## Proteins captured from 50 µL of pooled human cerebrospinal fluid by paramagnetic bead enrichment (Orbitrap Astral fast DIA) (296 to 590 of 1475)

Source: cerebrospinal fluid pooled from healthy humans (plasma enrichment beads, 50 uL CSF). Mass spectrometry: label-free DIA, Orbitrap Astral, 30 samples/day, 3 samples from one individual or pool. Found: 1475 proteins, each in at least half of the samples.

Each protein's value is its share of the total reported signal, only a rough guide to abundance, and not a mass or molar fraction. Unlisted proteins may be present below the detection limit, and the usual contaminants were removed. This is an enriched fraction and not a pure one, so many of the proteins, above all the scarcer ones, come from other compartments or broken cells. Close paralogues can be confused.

gene,accession,description,share (ppm),detected_in,annotated_in
HSPG2,P98160,Basement membrane-specific heparan sulfate proteoglycan core protein,200,3/3,secreted and extracellular space
CDH15,P55291,Cadherin-15,200,3/3,cell membrane
PDIA3,P30101,Protein disulfide-isomerase A3,200,3/3,endoplasmic reticulum and melanosome
C8B,P07358,Complement component C8 beta chain,200,3/3,secreted and target cell membrane
ALDOC,P09972,Fructose-bisphosphate aldolase C,200,3/3,
SMOC1,Q9H4F8,SPARC-related modular calcium-binding protein 1,200,3/3,secreted and extracellular space
CPQ,Q9Y646,Carboxypeptidase Q,190,3/3,endoplasmic reticulum and Golgi
SCG5,P05408,Neuroendocrine protein 7B2,190,3/3,secreted
H4C1,P62805,Histone H4,190,3/3,nucleus and chromosome
GOLM2,Q6P4E1,Protein GOLM2,190,3/3,membrane
LAMC1,P11047,Laminin subunit gamma-1,190,3/3,secreted and extracellular space
TAGLN,Q01995,Transgelin,190,3/3,cytoplasm
SERPINE2,P07093,Glia-derived nexin,190,3/3,secreted and extracellular space
FRZB,Q92765,Secreted frizzled-related protein 3,190,3/3,secreted
IGHV3-49,A0A0A0MS15,Immunoglobulin heavy variable 3-49,180,3/3,secreted and cell membrane
CNTNAP2,Q9UHC6,Contactin-associated protein-like 2,180,3/3,membrane and cell projection
UBB/UBC/RPS27A/…,P0CG47,Polyubiquitin-B,180,3/3,cytoplasm and nucleus
PRDX1,Q06830,Peroxiredoxin-1,180,3/3,cytoplasm and melanosome
CCN3,P48745,CCN family member 3,180,3/3,secreted and cytoplasm
A2M,P01023,Alpha-2-macroglobulin,180,3/3,secreted
VASN,Q6EMK4,Vasorin,180,3/3,membrane and secreted
CHAD,O15335,Chondroadherin,180,3/3,secreted and extracellular space
PTPRN,Q16849,Receptor-type tyrosine-protein phosphatase-like N,180,3/3,membrane and cytoplasmic vesicle
NID1,P14543,Nidogen-1,180,3/3,secreted and extracellular space
AHNAK,Q09666,Neuroblast differentiation-associated protein AHNAK,180,3/3,nucleus
HS6ST3,Q8IZP7,Heparan-sulfate 6-O-sulfotransferase 3,180,3/3,membrane
THBS4/COMP,P35443,Thrombospondin-4,180,3/3,endoplasmic reticulum and sarcoplasmic reticulum
CTSF,Q9UBX1,Cathepsin F,170,3/3,lysosome
ROBO1,Q9Y6N7,Roundabout homolog 1,170,3/3,cell membrane and cell projection
HSPA8,P11142,Heat shock cognate 71 kDa protein,170,3/3,cytoplasm and melanosome
FGFR3,P22607,Fibroblast growth factor receptor 3,170,3/3,cell membrane and cytoplasmic vesicle
GPC1,P35052,Glypican-1,170,3/3,cell membrane and endosome
JCHAIN,P01591,Immunoglobulin J chain,170,3/3,secreted
GAS6,Q14393,Growth arrest-specific protein 6,170,3/3,secreted
LCAT,P04180,Phosphatidylcholine-sterol acyltransferase,170,3/3,secreted
PLXDC2,Q6UX71,Plexin domain-containing protein 2,170,3/3,membrane
APOM,O95445,Apolipoprotein M,170,3/3,secreted
HYOU1,Q9Y4L1,Hypoxia up-regulated protein 1,170,3/3,endoplasmic reticulum
THBS2,P35442,Thrombospondin-2,170,3/3,
LTBP2,Q14767,Latent-transforming growth factor beta-binding protein 2,170,3/3,secreted and extracellular space
NPC2,P61916,NPC intracellular cholesterol transporter 2,170,3/3,secreted and endoplasmic reticulum
C1QTNF5,Q9BXJ0,Complement C1q tumor necrosis factor-related protein 5,170,3/3,secreted
NDRG2,Q9UN36,Protein NDRG2,170,3/3,cytoplasm and perinuclear region
MAN2A2,P49641,Alpha-mannosidase 2x,170,3/3,Golgi
SPOCK1,Q08629,Testican-1,170,3/3,secreted and extracellular space
CD9,P21926,CD9 antigen,170,3/3,cell membrane and membrane
LAMA2,P24043,Laminin subunit alpha-2,160,3/3,secreted and extracellular space
CDH5,P33151,Cadherin-5,160,3/3,cell junction and adherens junction
C1QTNF3,Q9BXJ4,Complement C1q tumor necrosis factor-related protein 3,160,3/3,secreted
EPDR1,Q9UM22,Mammalian ependymin-related protein 1,160,3/3,lysosome and secreted
CELSR2,Q9HCU4,Cadherin EGF LAG seven-pass G-type receptor 2,160,3/3,cell membrane
GPX3,P22352,Glutathione peroxidase 3,160,3/3,secreted
IGHV4-30-2,A0A087WSY4,Immunoglobulin heavy variable 4-30-2,160,3/3,secreted and cell membrane
AGRN,O00468,Agrin,160,3/3,secreted and extracellular space
APOL1,O14791,Apolipoprotein L1,160,3/3,secreted
ADAMTS4,O75173,A disintegrin and metalloproteinase with thrombospondin motifs 4,160,3/3,secreted and extracellular space
ACTA2/ACTG2/ACTC1/…,P62736,"Actin, aortic smooth muscle",160,3/3,cytoplasm and cytoskeleton
PRDX2,P32119,Peroxiredoxin-2,160,3/3,cytoplasm
IGKV4-1,P06312,Immunoglobulin kappa variable 4-1,160,3/3,secreted and cell membrane
TGFBR3,Q03167,Transforming growth factor beta receptor type 3,160,3/3,cell membrane and secreted
SNED1,Q8TER0,"Sushi, nidogen and EGF-like domain-containing protein 1",160,3/3,secreted and extracellular space
CD55,P08174,Complement decay-accelerating factor,150,3/3,cell membrane and secreted
GALNT2,Q10471,Polypeptide N-acetylgalactosaminyltransferase 2,150,3/3,Golgi and secreted
CA4,P22748,Carbonic anhydrase 4,150,3/3,cell membrane
RBP4,P02753,Retinol-binding protein 4,150,3/3,secreted
HSP90B1,P14625,Endoplasmin,150,3/3,endoplasmic reticulum and sarcoplasmic reticulum lumen
DCC,P43146,Netrin receptor DCC,150,3/3,membrane
IGKV2D-24/IGKV2-24,A0A075B6R9,Probable non-functional immunoglobulin kappa variable 2D-24,150,3/3,secreted and cell membrane
SPARC,P09486,SPARC,150,3/3,secreted and extracellular space
RTN4RL2,Q86UN3,Reticulon-4 receptor-like 2,150,3/3,cell membrane and membrane raft
AJAP1,Q9UKB5,Adherens junction-associated protein 1,150,3/3,basolateral cell membrane and apical cell membrane
GGH,Q92820,Gamma-glutamyl hydrolase,150,3/3,secreted and extracellular space
SPOCK3,Q9BQ16,Testican-3,150,3/3,secreted and extracellular space
OLFM1,Q99784,Noelin,150,3/3,secreted and synapse
FETUB,Q9UGM5,Fetuin-B,150,3/3,secreted
NPTX2,P47972,Neuronal pentraxin-2,150,3/3,secreted
NEGR1,Q7Z3B1,Neuronal growth regulator 1,150,3/3,cell membrane
PGLYRP2,Q96PD5,N-acetylmuramoyl-L-alanine amidase,150,3/3,secreted and membrane
PCDH17,O14917,Protocadherin-17,150,3/3,cell membrane
RBP3,P10745,Retinol-binding protein 3,150,3/3,secreted and extracellular space
SVEP1,Q4LDE5,"Sushi, von Willebrand factor type A, EGF and pentraxin domain-containing protein 1",140,3/3,secreted and nucleus
LAMB1,P07942,Laminin subunit beta-1,140,3/3,secreted and extracellular space
SCG2,P13521,Secretogranin-2,140,3/3,secreted
PAPLN,O95428,Papilin,140,3/3,secreted
POMGNT1,Q8WZA1,"Protein O-linked-mannose beta-1,2-N-acetylglucosaminyltransferase 1",140,3/3,Golgi
LFNG,Q8NES3,"Beta-1,3-N-acetylglucosaminyltransferase lunatic fringe",140,3/3,Golgi
MSN,P26038,Moesin,140,3/3,cell membrane and cytoplasm
GOLM1,Q8NBJ4,Golgi membrane protein 1,130,3/3,Golgi
HEXA,P06865,Beta-hexosaminidase subunit alpha,130,3/3,lysosome
GOT1,P17174,"Aspartate aminotransferase, cytoplasmic",130,3/3,cytoplasm
LGALS1,P09382,Galectin-1,130,3/3,secreted and extracellular space
SELENBP1,Q13228,Methanethiol oxidase,130,3/3,nucleus and cytoplasm
CANT1,Q8WVQ1,Soluble calcium-activated nucleotidase 1,130,3/3,endoplasmic reticulum and Golgi
CNTN4,Q8IWV2,Contactin-4,130,3/3,cell membrane and secreted
LMAN1,P49257,Protein ERGIC-53,130,3/3,endoplasmic reticulum and Golgi
XYLT1,Q86Y38,Xylosyltransferase 1,130,3/3,Golgi and secreted
SHBG,P04278,Sex hormone-binding globulin,130,3/3,secreted
CD99L2,Q8TCZ2,CD99 antigen-like protein 2,130,3/3,cell membrane and cell junction
SEZ6,Q53EL9,Seizure protein 6 homolog,130,3/3,cell membrane
PLD4,Q96BZ4,5'-3' exonuclease PLD4,130,3/3,endoplasmic reticulum and Golgi
HTRA1,Q92743,Serine protease HTRA1,130,3/3,cell membrane and secreted
MMRN2,Q9H8L6,Multimerin-2,120,3/3,secreted and extracellular space
P0DOX2,P0DOX2,Immunoglobulin alpha-2 heavy chain,120,3/3,secreted and cell membrane
VSTM2A,Q8TAG5,V-set and transmembrane domain-containing protein 2A,120,3/3,secreted
IGFBP3,P17936,Insulin-like growth factor-binding protein 3,120,3/3,secreted and nucleus
LSR,Q86X29,Lipolysis-stimulated lipoprotein receptor,120,3/3,cell membrane and cell junction
DPP7,Q9UHL4,Dipeptidyl peptidase 2,120,3/3,lysosome and cytoplasmic vesicle
ECRG4,Q9H1Z8,Augurin,120,3/3,secreted and cytoplasm
IGHV3-72,A0A0B4J1Y9,Immunoglobulin heavy variable 3-72,120,3/3,secreted and cell membrane
ENO2,P09104,Gamma-enolase,120,3/3,cytoplasm and cell membrane
FUCA1,P04066,Tissue alpha-L-fucosidase,120,3/3,lysosome
GSS,P48637,Glutathione synthetase,120,3/3,
CLSTN2,Q9H4D0,Calsyntenin-2,120,3/3,postsynaptic cell membrane and endoplasmic reticulum
PRAP1,Q96NZ9,Proline-rich acidic protein 1,120,3/3,secreted and endoplasmic reticulum
HSPE1,P61604,"10 kDa heat shock protein, mitochondrial",120,3/3,mitochondrion
PRKCSH,P14314,Glucosidase 2 subunit beta,120,3/3,endoplasmic reticulum
CRP,P02741,C-reactive protein,120,3/3,secreted
SELL,P14151,L-selectin,120,3/3,cell membrane
YWHAZ,P63104,14-3-3 protein zeta/delta,110,3/3,cytoplasm and melanosome
MDGA1,Q8NFP4,MAM domain-containing glycosylphosphatidylinositol anchor protein 1,110,3/3,cell membrane
IGLV4-69,A0A075B6H9,Immunoglobulin lambda variable 4-69,110,3/3,secreted and cell membrane
ATP1B1,P05026,Sodium/potassium-transporting ATPase subunit beta-1,110,3/3,cell membrane and apical cell membrane
CBLN1,P23435,Cerebellin-1,110,3/3,secreted and postsynaptic cell membrane
IGLV8-61,A0A075B6I0,Immunoglobulin lambda variable 8-61,110,3/3,secreted and cell membrane
SPOCK2,Q92563,Testican-2,110,3/3,secreted and extracellular space
ABHD14A,Q9BUJ0,Protein ABHD14A,110,3/3,cytoplasm and membrane
CHRD,Q9H2X0,Chordin,110,3/3,secreted
GANAB,Q14697,Neutral alpha-glucosidase AB,110,3/3,endoplasmic reticulum and Golgi
PCMT1,P22061,Protein-L-isoaspartate(D-aspartate) O-methyltransferase,110,3/3,cytoplasm and cytosol
SERPINB1,P30740,Leukocyte elastase inhibitor,110,3/3,secreted and cytoplasm
LBP,P18428,Lipopolysaccharide-binding protein,110,3/3,secreted and cytoplasmic granule membrane
TMEM132C,Q8N3T6,Transmembrane protein 132C,110,3/3,membrane
CTSS,P25774,Cathepsin S,110,3/3,lysosome and secreted
SDF4,Q9BRK5,45 kDa calcium-binding protein,100,3/3,Golgi and cytoplasm
PPT1,P50897,Palmitoyl-protein thioesterase 1,100,3/3,lysosome and secreted
S100A6,P06703,Protein S100-A6,100,3/3,nucleus and cytoplasm
CTHRC1,Q96CG8,Collagen triple helix repeat-containing protein 1,100,3/3,secreted and extracellular space
CEL,P19835,Bile salt-activated lipase,100,3/3,secreted
NPDC1,Q9NQX5,Neural proliferation differentiation and control protein 1,100,3/3,membrane
HABP2,Q14520,Factor VII-activating protease,100,3/3,secreted
CD59,P13987,CD59 glycoprotein,100,3/3,cell membrane and secreted
CSF1R,P07333,Macrophage colony-stimulating factor 1 receptor,99,3/3,cell membrane
LCP1,P13796,Plastin-2,99,3/3,cytoplasm and cytoskeleton
NRN1,Q9NPD7,Neuritin,98,3/3,cell membrane and synapse
VCAN,P13611,Versican core protein,97,3/3,secreted and extracellular space
THBS1,P07996,Thrombospondin-1,97,3/3,secreted and cell surface
EFEMP2,O95967,EGF-containing fibulin-like extracellular matrix protein 2,97,3/3,secreted and extracellular space
MIA,Q16674,Melanoma-derived growth regulatory protein,97,3/3,secreted
CDH11,P55287,Cadherin-11,97,3/3,cell membrane
ASAH1,Q13510,Acid ceramidase,96,3/3,lysosome and secreted
IGF2,P01344,Insulin-like growth factor 2,96,3/3,secreted
PLOD1,Q02809,"Procollagen-lysine,2-oxoglutarate 5-dioxygenase 1",96,3/3,rough endoplasmic reticulum membrane
NXPH4,O95158,Neurexophilin-4,95,3/3,secreted
NTNG1,Q9Y2I2,Netrin-G1,94,3/3,cell membrane
LRP11,Q86VZ4,Low-density lipoprotein receptor-related protein 11,94,3/3,membrane
LRP1,Q07954,Prolow-density lipoprotein receptor-related protein 1,94,3/3,cell membrane and membrane
COL14A1,Q05707,Collagen alpha-1(XIV) chain,94,3/3,secreted and extracellular space
NRP1,O14786,Neuropilin-1,93,3/3,secreted and mitochondrion
H3C1/H3-3A/H3-4/…,P68431,Histone H3.1,93,3/3,nucleus and chromosome
MAN1C1,Q9NR34,"Mannosyl-oligosaccharide 1,2-alpha-mannosidase IC",93,3/3,Golgi
MGP,P08493,Matrix Gla protein,92,3/3,secreted
MRC1,P22897,Macrophage mannose receptor 1,92,3/3,endosome membrane and cell membrane
AFM,P43652,Afamin,91,3/3,secreted
CYCS,P99999,Cytochrome c,91,3/3,mitochondrion
SHH,Q15465,Sonic hedgehog protein,90,3/3,endoplasmic reticulum and Golgi
DNAJC3,Q13217,DnaJ homolog subfamily C member 3,90,3/3,endoplasmic reticulum
FLNA,P21333,Filamin-A,90,3/3,cytoplasm and cell cortex
SLC39A10,Q9ULF5,Zinc transporter ZIP10,90,3/3,cell membrane and apical cell membrane
SLC5A5,Q92911,Sodium/iodide cotransporter,88,3/3,cell membrane and cytoplasm
NUTF2,P61970,Nuclear transport factor 2,88,3/3,cytoplasm and cytosol
FGFR2,P21802,Fibroblast growth factor receptor 2,88,3/3,cell membrane and Golgi
CLEC11A,Q9Y240,C-type lectin domain family 11 member A,87,3/3,cytoplasm and secreted
C1RL,Q9NZP8,Complement C1r subcomponent-like protein,86,3/3,secreted
EFNA1,P20827,Ephrin-A1,86,3/3,cell membrane and secreted
GAA,P10253,Lysosomal alpha-glucosidase,86,3/3,lysosome
SLC38A10,Q9HBR0,Solute carrier family 38 member 10,85,3/3,membrane
H1-3,P16402,Histone H1.3,85,3/3,nucleus and chromosome
RNASE6,Q93091,Ribonuclease K6,85,3/3,secreted and lysosome
CLIC4,Q9Y696,Chloride intracellular channel protein 4,85,3/3,cytoplasm and cytoskeleton
NUCB2,P80303,Nucleobindin-2,85,3/3,Golgi and membrane
H2AC4/H2AC11/H2AC7/…,P04908,Histone H2A type 1-B/E,84,3/3,nucleus and chromosome
HPR,P00739,Haptoglobin-related protein,84,3/3,secreted
CHST8,Q9H2A9,Carbohydrate sulfotransferase 8,84,3/3,Golgi
FBN1,P35555,Fibrillin-1,84,3/3,secreted and extracellular space
DLD,P09622,"Dihydrolipoyl dehydrogenase, mitochondrial",83,3/3,mitochondrion and nucleus
MAN2A1,Q16706,Alpha-mannosidase 2,83,3/3,Golgi
CFL1,P23528,Cofilin-1,83,3/3,nucleus and cytoplasm
C1QTNF4,Q9BXJ3,Complement C1q tumor necrosis factor-related protein 4,83,3/3,secreted
HSP90AA1,P07900,Heat shock protein HSP 90-alpha,82,3/3,nucleus and cytoplasm
FBLN2,P98095,Fibulin-2,82,3/3,secreted and extracellular space
PROC,P04070,Vitamin K-dependent protein C,82,3/3,secreted and Golgi
BGN,P21810,Biglycan,81,3/3,secreted and extracellular space
NRP2,O60462,Neuropilin-2,80,3/3,membrane and secreted
SERPINI1,Q99574,Neuroserpin,80,3/3,secreted and cytoplasmic vesicle
WFDC1,Q9HC57,WAP four-disulfide core domain protein 1,79,3/3,secreted
F9,P00740,Coagulation factor IX,79,3/3,secreted
ST8SIA3,O43173,"Alpha-N-acetylneuraminate alpha-2,8-sialyltransferase ST8SIA3",79,3/3,Golgi
COL6A2,P12110,Collagen alpha-2(VI) chain,79,3/3,secreted and extracellular space
SPINT1,O43278,Kunitz-type protease inhibitor 1,79,3/3,secreted and cytoplasm
CCK,P06307,Cholecystokinin,79,3/3,secreted
CHRDL1,Q9BU40,Chordin-like protein 1,79,3/3,secreted
B3GNT2,Q9NY97,"N-acetyllactosaminide beta-1,3-N-acetylglucosaminyltransferase 2",77,3/3,Golgi
ADGRL1,O94910,Adhesion G protein-coupled receptor L1,77,3/3,cell membrane and cell projection
CDH13,P55290,Cadherin-13,77,3/3,cell membrane and cytoplasm
ABI3BP,Q7Z7G0,Target of Nesh-SH3,77,3/3,secreted
ADA2,Q9NZK5,Adenosine deaminase 2,77,3/3,secreted
RGMB,Q6NW40,Repulsive guidance molecule B,77,3/3,cell membrane and membrane raft
GAP43,P17677,Neuromodulin,76,3/3,cell membrane and cell projection
MARCKS,P29966,Myristoylated alanine-rich C-kinase substrate,76,3/3,cell membrane and cytoplasm
NLGN2,Q8NFZ4,Neuroligin-2,76,3/3,cell membrane and postsynaptic cell membrane
TMEM132D,Q14C87,Transmembrane protein 132D,76,3/3,membrane
FSTL5,Q8N475,Follistatin-related protein 5,76,3/3,secreted
SLITRK1,Q96PX8,SLIT and NTRK-like protein 1,75,3/3,membrane and secreted
CYTL1,Q9NRR1,Cytokine-like protein 1,74,3/3,secreted
VIM,P08670,Vimentin,74,3/3,cytoplasm and cytoskeleton
SLC39A12,Q504Y0,Zinc transporter ZIP12,74,3/3,membrane
MGAT5,Q09328,"Alpha-1,6-mannosylglycoprotein 6-beta-N-acetylglucosaminyltransferase A",73,3/3,Golgi and secreted
ISLR2,Q6UXK2,Immunoglobulin superfamily containing leucine-rich repeat protein 2,73,3/3,cell membrane
SCUBE1,Q8IWY4,"Signal peptide, CUB and EGF-like domain-containing protein 1",72,3/3,secreted and cell membrane
BTD,P43251,Biotinidase,72,3/3,secreted and extracellular space
MGAT2,Q10469,"Alpha-1,6-mannosyl-glycoprotein 2-beta-N-acetylglucosaminyltransferase",71,3/3,Golgi
SIAE,Q9HAT2,Sialate O-acetylesterase,71,3/3,lysosome and cytoplasm
HBG1/HBG2,P69891,Hemoglobin subunit gamma-1,71,2/3,
ADGRL3,Q9HAR2,Adhesion G protein-coupled receptor L3,71,3/3,cell membrane and postsynaptic cell membrane
CPN2,P22792,Carboxypeptidase N subunit 2,71,3/3,secreted
MEGF8,Q7Z7M0,Multiple epidermal growth factor-like domains protein 8,70,3/3,membrane
XXYLT1,Q8NBI6,Xyloside xylosyltransferase 1,69,3/3,endoplasmic reticulum
GALNT16,Q8N428,Polypeptide N-acetylgalactosaminyltransferase 16,68,3/3,Golgi
GASK1B,Q6UWH4,Golgi-associated kinase 1B,68,3/3,Golgi
ST3GAL6,Q9Y274,"Type 2 lactosamine alpha-2,3-sialyltransferase",68,3/3,Golgi
GALNT10,Q86SR1,Polypeptide N-acetylgalactosaminyltransferase 10,68,3/3,Golgi
VCL,P18206,Vinculin,67,3/3,cell membrane and cell junction
VWC2,Q2TAL6,Brorin,67,3/3,secreted and extracellular space
FAM20C,Q8IXL6,Extracellular serine/threonine protein kinase FAM20C,67,3/3,Golgi and secreted
ELN,P15502,Elastin,67,3/3,secreted and extracellular space
SEMA3B,Q13214,Semaphorin-3B,67,3/3,secreted and endoplasmic reticulum
IGHV1-2,P23083,Immunoglobulin heavy variable 1-2,66,3/3,secreted and cell membrane
MATN2,O00339,Matrilin-2,66,3/3,secreted
CDH4,P55283,Cadherin-4,65,3/3,cell membrane
GNS,P15586,N-acetylglucosamine-6-sulfatase,65,3/3,lysosome
ST8SIA5,O15466,"Alpha-2,8-sialyltransferase 8E",65,3/3,Golgi
VCAM1,P19320,Vascular cell adhesion protein 1,64,3/3,cell membrane and secreted
FGL2,Q14314,Fibroleukin,64,3/3,secreted
IGHV3-73,A0A0B4J1V6,Immunoglobulin heavy variable 3-73,64,3/3,secreted and cell membrane
SEMA4B,Q9NPR2,Semaphorin-4B,64,3/3,membrane
HEG1,Q9ULI3,Protein HEG homolog 1,64,3/3,cell membrane and cell junction
LY6H,O94772,Lymphocyte antigen 6H,63,3/3,cell membrane
SDCBP,O00560,Syntenin-1,63,3/3,cell junction and focal adhesion
PIK3IP1,Q96FE7,Phosphoinositide-3-kinase-interacting protein 1,63,3/3,cell membrane
C4BPA,P04003,C4b-binding protein alpha chain,63,3/3,secreted
CLSTN3,Q9BQT9,Calsyntenin-3,63,3/3,postsynaptic cell membrane and endoplasmic reticulum
IGHV3-35,A0A0C4DH35,Probable non-functional immunoglobulin heavy variable 3-35,62,3/3,secreted and cell membrane
GALNT7,Q86SF2,N-acetylgalactosaminyltransferase 7,62,3/3,Golgi
CFHR3,Q02985,Complement factor H-related protein 3,62,3/3,secreted
PLOD3,O60568,Multifunctional procollagen lysine hydroxylase and glycosyltransferase LH3,62,3/3,rough endoplasmic reticulum and endoplasmic reticulum
TAFA5,Q7Z5A7,Chemokine-like protein TAFA-5,61,3/3,secreted
NPEPPS,P55786,Puromycin-sensitive aminopeptidase,61,3/3,cytoplasm and cytosol
VAPA,Q9P0L0,Vesicle-associated membrane protein-associated protein A,61,3/3,endoplasmic reticulum and cell membrane
ENPP6,Q6UWR7,Glycerophosphocholine cholinephosphodiesterase ENPP6,60,3/3,cell membrane
B4GALT1,P15291,"Beta-1,4-galactosyltransferase 1",60,3/3,Golgi and cell membrane
COL4A2,P08572,Collagen alpha-2(IV) chain,60,3/3,secreted and extracellular space
COL15A1,P39059,Collagen alpha-1(XV) chain,60,3/3,secreted and extracellular space
TNR,Q92752,Tenascin-R,60,3/3,secreted and extracellular space
PRDX6,P30041,Peroxiredoxin-6,59,3/3,cytoplasm and lysosome
MMP14,P50281,Matrix metalloproteinase-14,59,3/3,cell membrane and melanosome
CA11,O75493,Carbonic anhydrase-related protein 11,59,3/3,secreted
COL5A1,P20908,Collagen alpha-1(V) chain,59,3/3,secreted and extracellular space
VWF,P04275,von Willebrand factor,58,3/3,secreted and extracellular space
CNTN3,Q9P232,Contactin-3,58,3/3,cell membrane
GALNT1,Q10472,Polypeptide N-acetylgalactosaminyltransferase 1,57,3/3,Golgi and secreted
GALNT6,Q8NCL4,Polypeptide N-acetylgalactosaminyltransferase 6,57,3/3,Golgi
PDIA6,Q15084,Protein disulfide-isomerase A6,57,3/3,endoplasmic reticulum and cell membrane
MOG,Q16653,Myelin-oligodendrocyte glycoprotein,56,3/3,cell membrane
IGHV3-64D,A0A0J9YX35,Immunoglobulin heavy variable 3-64D,56,3/3,secreted and cell membrane
SYT1,P21579,Synaptotagmin-1,56,3/3,cytoplasmic vesicle and secretory vesicle membrane
ADAM22,Q9P0K1,Disintegrin and metalloproteinase domain-containing protein 22,56,3/3,cell membrane and cell projection
NME1,P15531,Nucleoside diphosphate kinase A,56,3/3,cytoplasm and nucleus
PCSK1,P29120,Neuroendocrine convertase 1,56,3/3,cytoplasmic vesicle and secretory vesicle
HSPA13,P48723,Heat shock 70 kDa protein 13,56,3/3,microsome and endoplasmic reticulum
CD99,P14209,CD99 antigen,56,3/3,membrane
PPIA,P62937,Peptidyl-prolyl cis-trans isomerase A,55,3/3,cytoplasm and secreted
QSOX2,Q6ZRP7,Sulfhydryl oxidase 2,55,3/3,membrane and secreted
HK1,P19367,Hexokinase-1,55,3/3,mitochondrion and cytoplasm
SRPX,P78539,Sushi repeat-containing protein SRPX,55,3/3,cell surface
CRYM,Q14894,Ketimine reductase mu-crystallin,54,3/3,cytoplasm
CEMIP,Q8WUJ3,Cell migration-inducing and hyaluronan-binding protein,54,3/3,nucleus and cytoplasm
CLUL1,Q15846,Clusterin-like protein 1,54,3/3,secreted
L1CAM,P32004,Neural cell adhesion molecule L1,54,3/3,cell membrane and cell projection
GBA1,P04062,Lysosomal acid glucosylceramidase,54,3/3,lysosome
WBP2,Q969T9,WW domain-binding protein 2,53,3/3,cytoplasm and nucleus
STMN1,P16949,Stathmin,53,3/3,cytoplasm and cytoskeleton
CAMK2A,Q9UQM7,Calcium/calmodulin-dependent protein kinase type II subunit alpha,53,3/3,synapse and postsynaptic density
P0DOX3,P0DOX3,Immunoglobulin delta heavy chain,53,3/3,secreted and cell membrane
KLK11,Q9UBX7,Kallikrein-11,53,3/3,secreted and Golgi
ADGRB1,O14514,Adhesion G protein-coupled receptor B1,52,3/3,cell membrane and cell projection